Title: PC 18:2_17:1

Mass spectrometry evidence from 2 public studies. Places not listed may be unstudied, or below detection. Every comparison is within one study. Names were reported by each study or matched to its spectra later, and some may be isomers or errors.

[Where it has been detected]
- blood serum (Mus musculus) [1 study]
- CD8+ T cells (Mus musculus) [1 study]

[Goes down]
- low-fiber purified diet vs chow, both with anti-PD-1 [serum of female C57BL/6J mice bearing subcutaneous tumors]: 2× (n=8)